**BCA6, Beta carbonic anhydrase 6, mitochondrial in Arabidopsis thaliana [Q9C6F5]**

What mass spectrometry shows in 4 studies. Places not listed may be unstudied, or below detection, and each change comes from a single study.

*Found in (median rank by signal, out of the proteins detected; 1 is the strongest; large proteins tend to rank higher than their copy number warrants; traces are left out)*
  seedling; #3900 of 5800 (1 study)

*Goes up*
  carbon starvation vs control with carbon — Arabidopsis thaliana Col-0 plants — quantified only in carbon starvation (n=4)
  carbon starvation vs control with carbon, in atg5 knockout — Arabidopsis thaliana plants — 5.7x (n=4)
  carbon starvation vs control with carbon, in atg7 knockout — Arabidopsis thaliana plants — 2.3x (n=4)
  carbon starvation vs control with carbon, in atg8 nine-gene mutant — Arabidopsis thaliana plants — quantified only in atg8 carbon starvation (n=4)

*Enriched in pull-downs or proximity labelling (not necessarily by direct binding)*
  mtIF3-HA pull-down vs wild-type control pull-down — anti-HA pull-downs from mitochondria purified from Arabidopsis thaliana — quantified only in mtIF3-HA (n=2)
  AHA-labelled click enrichment vs no-AHA control — click-enriched newly synthesized proteins from Arabidopsis thaliana seedlings — 2.5x (n=4)